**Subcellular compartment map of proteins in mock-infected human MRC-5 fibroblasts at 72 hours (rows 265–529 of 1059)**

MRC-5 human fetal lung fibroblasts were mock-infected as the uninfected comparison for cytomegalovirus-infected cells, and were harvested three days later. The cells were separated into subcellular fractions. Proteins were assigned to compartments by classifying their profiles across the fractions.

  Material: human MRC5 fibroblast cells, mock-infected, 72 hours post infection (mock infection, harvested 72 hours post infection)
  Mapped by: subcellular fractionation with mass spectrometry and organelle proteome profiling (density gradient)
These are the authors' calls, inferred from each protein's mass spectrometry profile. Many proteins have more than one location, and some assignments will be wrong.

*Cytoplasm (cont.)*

| Gene name | Description | Note |
| --- | --- | --- |
| MDH1 | Malate dehydrogenase, cytoplasmic |  |
| MEAK7 | MTOR-associated protein MEAK7 |  |
| MSN | Moesin |  |
| MT1X | Metallothionein-1X |  |
| MTPN | Myotrophin |  |
| MTSS2 | Protein MTSS 2 |  |
| MVP | Major vault protein |  |
| MYLK | Myosin light chain kinase, smooth muscle |  |
| MYO10 | Unconventional myosin-X |  |
| MYO6 | Unconventional myosin-VI |  |
| NAA15 | N-alpha-acetyltransferase 15, NatA auxiliary subunit |  |
| NAGK | N-acetyl-D-glucosamine kinase |  |
| NAP1L1 | Nucleosome assembly protein 1-like 1 |  |
| NAPA | Alpha-soluble NSF attachment protein | UniProt gives cell membrane |
| NARS1 | Asparagine--tRNA ligase, cytoplasmic |  |
| NCDN | Neurochondrin |  |
| NCK1 | SH2/SH3 adapter protein NCK1 |  |
| NCKAP1 | Nck-associated protein 1 | UniProt gives cell membrane and cell projection |
| NEDD8 | Ubiquitin-like protein NEDD8 | UniProt gives nucleus |
| NIBAN1 | Protein Niban 1 |  |
| NIBAN2 | Protein Niban 2 |  |
| NME1 | Nucleoside diphosphate kinase A |  |
| NME2 | Nucleoside diphosphate kinase B |  |
| NNMT | Nicotinamide N-methyltransferase |  |
| NPEPPS | Puromycin-sensitive aminopeptidase |  |
| NPM1 | Nucleophosmin |  |
| NQO1 | NAD(P)H dehydrogenase [quinone] 1 |  |
| NRAS | GTPase NRas | UniProt gives cell membrane and Golgi |
| NSF | Vesicle-fusing ATPase |  |
| NT5C2 | Cytosolic purine 5'-nucleotidase |  |
| NUDC | Nuclear migration protein nudC |  |
| NUDT2 | Bis(5'-nucleosyl)-tetraphosphatase [asymmetrical] |  |
| NXN | Nucleoredoxin |  |
| OLA1 | Obg-like ATPase 1 |  |
| OPTN | Optineurin |  |
| OSTF1 | Osteoclast-stimulating factor 1 |  |
| OTUB1 | Ubiquitin thioesterase OTUB1 |  |
| PABPC1 | Polyadenylate-binding protein 1 |  |
| PACSIN2 | Protein kinase C and casein kinase substrate in neurons protein 2 |  |
| PAFAH1B1 | Platelet-activating factor acetylhydrolase IB subunit beta |  |
| PAICS | Bifunctional phosphoribosylaminoimidazole carboxylase/phosphoribosylaminoimidazole succinocarboxamide synthetase |  |
| PALLD | Palladin |  |
| PALM | Paralemmin-1 | UniProt gives cell membrane and cell projection |
| PARP4 | Protein mono-ADP-ribosyltransferase PARP4 |  |
| PARVA | Alpha-parvin |  |
| PAWR | PRKC apoptosis WT1 regulator protein |  |
| PCBP1 | Poly(rC)-binding protein 1 |  |
| PDCD6IP | Programmed cell death 6-interacting protein |  |
| PDE5A | cGMP-specific 3',5'-cyclic phosphodiesterase |  |
| PDLIM1 | PDZ and LIM domain protein 1 |  |
| PDLIM2 | PDZ and LIM domain protein 2 |  |
| PDLIM4 | PDZ and LIM domain protein 4 |  |
| PDLIM5 | PDZ and LIM domain protein 5 |  |
| PDLIM7 | PDZ and LIM domain protein 7 |  |
| PEA15 | Astrocytic phosphoprotein PEA-15 |  |
| PEBP1 | Phosphatidylethanolamine-binding protein 1 |  |
| PEPD | Xaa-Pro dipeptidase |  |
| PFDN2 | Prefoldin subunit 2 |  |
| PFKL | ATP-dependent 6-phosphofructokinase, liver type |  |
| PFKP | ATP-dependent 6-phosphofructokinase, platelet type |  |
| PFN1 | Profilin-1 |  |
| PGAM1 | Phosphoglycerate mutase 1 |  |
| PGD | 6-phosphogluconate dehydrogenase, decarboxylating |  |
| PGK1 | Phosphoglycerate kinase 1 |  |
| PGLS | 6-phosphogluconolactonase |  |
| PGM1 | Phosphoglucomutase-1 |  |
| PGM3 | Phosphoacetylglucosamine mutase |  |
| PHGDH | D-3-phosphoglycerate dehydrogenase |  |
| PHLDA2 | Pleckstrin homology-like domain family A member 2 |  |
| PHLDA3 | Pleckstrin homology-like domain family A member 3 |  |
| PI4KA | Phosphatidylinositol 4-kinase alpha |  |
| PIP5K1C | Phosphatidylinositol 4-phosphate 5-kinase type-1 gamma |  |
| PITPNB | Phosphatidylinositol transfer protein beta isoform | UniProt gives Golgi and endoplasmic reticulum |
| PKM | Pyruvate kinase PKM |  |
| PLCB1 | 1-phosphatidylinositol 4,5-bisphosphate phosphodiesterase beta-1 |  |
| PLCB3 | 1-phosphatidylinositol 4,5-bisphosphate phosphodiesterase beta-3 |  |
| PLCB4 | 1-phosphatidylinositol 4,5-bisphosphate phosphodiesterase beta-4 | UniProt gives cell membrane |
| PLEKHA6 | Pleckstrin homology domain-containing family A member 6 |  |
| PLEKHO2 | Pleckstrin homology domain-containing family O member 2 |  |
| PLIN3 | Perilipin-3 |  |
| PLS3 | Plastin-3 |  |
| PPA1 | Inorganic pyrophosphatase |  |
| PPIA | Peptidyl-prolyl cis-trans isomerase A |  |
| PPP1CA | Serine/threonine-protein phosphatase PP1-alpha catalytic subunit |  |
| PPP1R7 | Protein phosphatase 1 regulatory subunit 7 | UniProt gives nucleus |
| PPP2CA | Serine/threonine-protein phosphatase 2A catalytic subunit alpha isoform |  |
| PPP2R1A | Serine/threonine-protein phosphatase 2A 65 kDa regulatory subunit A alpha isoform |  |
| PPP3CB | Serine/threonine-protein phosphatase 2B catalytic subunit beta isoform |  |
| PPP3R1 | Calcineurin subunit B type 1 |  |
| PRDX1 | Peroxiredoxin-1 |  |
| PRDX2 | Peroxiredoxin-2 |  |
| PRDX6 | Peroxiredoxin-6 |  |
| PREP | Prolyl endopeptidase |  |
| PRKAR1A | cAMP-dependent protein kinase type I-alpha regulatory subunit | UniProt gives cell membrane |
| PRKAR2A | cAMP-dependent protein kinase type II-alpha regulatory subunit |  |
| PRKCA | Protein kinase C alpha type |  |
| PRMT1 | Protein arginine N-methyltransferase 1 |  |
| PSAT1 | Phosphoserine aminotransferase |  |
| PSMA1 | Proteasome subunit alpha type-1 |  |
| PSMA2 | Proteasome subunit alpha type-2 |  |
| PSMA3 | Proteasome subunit alpha type-3 |  |
| PSMA4 | Proteasome subunit alpha type-4 |  |
| PSMA5 | Proteasome subunit alpha type-5 |  |
| PSMA6 | Proteasome subunit alpha type-6 |  |
| PSMA7 | Proteasome subunit alpha type-7 |  |
| PSMB1 | Proteasome subunit beta type-1 |  |
| PSMB2 | Proteasome subunit beta type-2 |  |
| PSMB4 | Proteasome subunit beta type-4 |  |
| PSMB5 | Proteasome subunit beta type-5 |  |
| PSMB6 | Proteasome subunit beta type-6 |  |
| PSMB7 | Proteasome subunit beta type-7 |  |
| PSMC2 | 26S proteasome regulatory subunit 7 |  |
| PSMC3 | 26S proteasome regulatory subunit 6A |  |
| PSMC4 | 26S proteasome regulatory subunit 6B |  |
| PSMC5 | 26S proteasome regulatory subunit 8 |  |
| PSMC6 | 26S proteasome regulatory subunit 10B |  |
| PSMD1 | 26S proteasome non-ATPase regulatory subunit 1 |  |
| PSMD11 | 26S proteasome non-ATPase regulatory subunit 11 |  |
| PSMD12 | 26S proteasome non-ATPase regulatory subunit 12 |  |
| PSMD13 | 26S proteasome non-ATPase regulatory subunit 13 |  |
| PSMD14 | 26S proteasome non-ATPase regulatory subunit 14 |  |
| PSMD2 | 26S proteasome non-ATPase regulatory subunit 2 |  |
| PSMD3 | 26S proteasome non-ATPase regulatory subunit 3 |  |
| PSMD5 | 26S proteasome non-ATPase regulatory subunit 5 |  |
| PSMD6 | 26S proteasome non-ATPase regulatory subunit 6 |  |
| PSME1 | Proteasome activator complex subunit 1 |  |
| PSME2 | Proteasome activator complex subunit 2 |  |
| PTGES3 | Prostaglandin E synthase 3 |  |
| PTGR1 | Prostaglandin reductase 1 |  |
| PTMS | Parathymosin |  |
| PTPA | Serine/threonine-protein phosphatase 2A activator |  |
| PTPN23 | Tyrosine-protein phosphatase non-receptor type 23 |  |
| PXN | Paxillin |  |
| PYGB | Glycogen phosphorylase, brain form |  |
| QPRT | Nicotinate-nucleotide pyrophosphorylase [carboxylating] |  |
| RAB10 | Ras-related protein Rab-10 |  |
| RAB11FIP1 | Rab11 family-interacting protein 1 |  |
| RAB13 | Ras-related protein Rab-13 |  |
| RAB14 | Ras-related protein Rab-14 |  |
| RAB18 | Ras-related protein Rab-18 | UniProt gives endoplasmic reticulum and Golgi |
| RAB1A | Ras-related protein Rab-1A |  |
| RAB23 | Ras-related protein Rab-23 |  |
| RAB32 | Ras-related protein Rab-32 |  |
| RAB34 | Ras-related protein Rab-34 |  |
| RAB3B | Ras-related protein Rab-3B | UniProt gives cell membrane and Golgi |
| RAB4A | Ras-related protein Rab-4A |  |
| RAB5A | Ras-related protein Rab-5A |  |
| RAB5B | Ras-related protein Rab-5B | UniProt gives cell membrane and early endosome membrane |
| RAB8A | Ras-related protein Rab-8A |  |
| RAB8B | Ras-related protein Rab-8B |  |
| RACK1 | Small ribosomal subunit protein RACK1 |  |
| RAD23B | UV excision repair protein RAD23 homolog B |  |
| RAN | GTP-binding nuclear protein Ran |  |
| RANBP1 | Ran-specific GTPase-activating protein |  |
| RANGAP1 | Ran GTPase-activating protein 1 |  |
| RAP1GDS1 | Rap1 GTPase-GDP dissociation stimulator 1 |  |
| RARS1 | Arginine--tRNA ligase, cytoplasmic |  |
| RDX | Radixin |  |
| REEP5 | Receptor expression-enhancing protein 5 | UniProt gives endoplasmic reticulum and sarcoplasmic reticulum membrane |
| RHOA | Transforming protein RhoA |  |
| RHOC | Rho-related GTP-binding protein RhoC | UniProt gives cell membrane and cleavage furrow |
| RHOG | Rho-related GTP-binding protein RhoG | UniProt gives cell membrane |
| RIPOR1 | Rho family-interacting cell polarization regulator 1 |  |
| RND3 | Rho-related GTP-binding protein RhoE | UniProt gives Golgi |
| RNH1 | Ribonuclease inhibitor |  |
| RNPEP | Aminopeptidase B | UniProt gives secreted |
| RO60 | RNA-binding protein RO60 |  |
| ROBO1 | Roundabout homolog 1 | UniProt gives cell membrane and cell projection |
| ROCK1 | Rho-associated protein kinase 1 |  |
| RPGRIP1 | X-linked retinitis pigmentosa GTPase regulator-interacting protein 1 | UniProt gives cell projection and cilium |
| RPS10 | Small ribosomal subunit protein eS10 |  |
| RPS11 | Small ribosomal subunit protein uS17 |  |
| RPS12 | Small ribosomal subunit protein eS12 |  |
| RPS13 | Small ribosomal subunit protein uS15 |  |
| RPS14 | Small ribosomal subunit protein uS11 |  |
| RPS16 | Small ribosomal subunit protein uS9 |  |
| RPS19 | Small ribosomal subunit protein eS19 |  |
| RPS2 | Small ribosomal subunit protein uS5 |  |
| RPS20 | Small ribosomal subunit protein uS10 |  |
| RPS21 | Small ribosomal subunit protein eS21 |  |
| RPS25 | Small ribosomal subunit protein eS25 |  |
| RPS28 | Small ribosomal subunit protein eS28 |  |
| RPS3 | Small ribosomal subunit protein uS3 |  |
| RPS3A | Small ribosomal subunit protein eS1 |  |
| RPS5 | Small ribosomal subunit protein uS7 |  |
| RPS6 | Small ribosomal subunit protein eS6 |  |
| RPS7 | Small ribosomal subunit protein eS7 |  |
| RPS8 | Small ribosomal subunit protein eS8 |  |
| RPS9 | Small ribosomal subunit protein uS4 |  |
| RPSA | Small ribosomal subunit protein uS2 |  |
| RTN1 | Reticulon-1 | UniProt gives endoplasmic reticulum and Golgi |
| RUVBL1 | RuvB-like 1 |  |
| RUVBL2 | RuvB-like 2 |  |
| S100A10 | Protein S100-A10 |  |
| S100A11 | Protein S100-A11 |  |
| S100A13 | Protein S100-A13 |  |
| S100A6 | Protein S100-A6 |  |
| SAR1A | Small COPII coat GTPase SAR1A |  |
| SARS1 | Serine--tRNA ligase, cytoplasmic |  |
| SCAMP2 | Secretory carrier-associated membrane protein 2 | UniProt gives Golgi and recycling endosome membrane |
| SCFD1 | Sec1 family domain-containing protein 1 |  |
| SCRN1 | Secernin-1 |  |
| SEC13 | Protein SEC13 homolog |  |
| SEC22B | Vesicle-trafficking protein SEC22b | UniProt gives endoplasmic reticulum and Golgi |
| SEC23A | Protein transport protein Sec23A |  |
| SEC31A | Protein transport protein Sec31A |  |
| SELENBP1 | Methanethiol oxidase |  |
| SERBP1 | SERPINE1 mRNA-binding protein 1 |  |
| SERPINB1 | Leukocyte elastase inhibitor |  |
| SFN | 14-3-3 protein sigma |  |
| SH3BGRL | Adapter SH3BGRL |  |
| SH3BGRL3 | SH3 domain-binding glutamic acid-rich-like protein 3 |  |
| SH3GL1 | Endophilin-A2 |  |
| SH3GLB1 | Endophilin-B1 |  |
| SHOC2 | Leucine-rich repeat protein SHOC-2 |  |
| SKP1 | S-phase kinase-associated protein 1 |  |
| SLC7A14 | Solute carrier family 7 member 14 | UniProt gives lysosome |
| SLK | STE20-like serine/threonine-protein kinase |  |
| SMS | Spermine synthase |  |
| SMURF2 | E3 ubiquitin-protein ligase SMURF2 |  |
| SNX12 | Sorting nexin-12 | UniProt gives membrane |
| SNX18 | Sorting nexin-18 |  |
| SNX2 | Sorting nexin-2 | UniProt gives early endosome membrane and cell projection |
| SNX6 | Sorting nexin-6 |  |
| SRI | Sorcin |  |
| SRM | Spermidine synthase |  |
| ST13 | Hsc70-interacting protein |  |
| STAM | Signal transducing adapter molecule 1 |  |
| STAM2 | Signal transducing adapter molecule 2 |  |
| STIP1 | Stress-induced-phosphoprotein 1 |  |
| STK24 | Serine/threonine-protein kinase 24 |  |
| STMN1 | Stathmin |  |
| STMN2 | Stathmin-2 |  |
| STRAP | Serine-threonine kinase receptor-associated protein |  |
| STXBP6 | Syntaxin-binding protein 6 |  |
| SUGT1 | Protein SGT1 homolog |  |
| SWAP70 | Switch-associated protein 70 |  |
| SYNGR2 | Synaptogyrin-2 |  |
| TAGLN | Transgelin |  |
| TAGLN2 | Transgelin-2 |  |
| TALDO1 | Transaldolase |  |
| TAOK3 | Serine/threonine-protein kinase TAO3 |  |
| TARS1 | Threonine--tRNA ligase 1, cytoplasmic |  |
| TBC1D10A | TBC1 domain family member 10A | UniProt gives cell projection and microvillus |
| TBC1D10B | TBC1 domain family member 10B |  |
| TBCB | Tubulin-folding cofactor B |  |
| TCP1 | T-complex protein 1 subunit alpha |  |
| TFG | Protein TFG | UniProt gives endoplasmic reticulum |
| TGFB1I1 | Transforming growth factor beta-1-induced transcript 1 protein |  |
| TGM2 | Protein-glutamine gamma-glutamyltransferase 2 |  |
| THOP1 | Thimet oligopeptidase |  |
| TKT | Transketolase |  |
| TMSB10 | Thymosin beta-10 |  |
| TNS3 | Tensin-3 | UniProt gives cell junction and focal adhesion |
| TOLLIP | Toll-interacting protein |  |
| TOM1L2 | TOM1-like protein 2 |  |
| TP53BP2 | Apoptosis-stimulating of p53 protein 2 |  |
| TP53I11 | Tumor protein p53-inducible protein 11 | UniProt gives membrane |
| TPD52L2 | Tumor protein D54 |  |
| TPI1 | Triosephosphate isomerase |  |
| TPM3 | Tropomyosin alpha-3 chain |  |
| TPM4 | Tropomyosin alpha-4 chain |  |
| TPT1 | Translationally-controlled tumor protein |  |
| TRIOBP | TRIO and F-actin-binding protein |  |
| TSG101 | Tumor susceptibility gene 101 protein |  |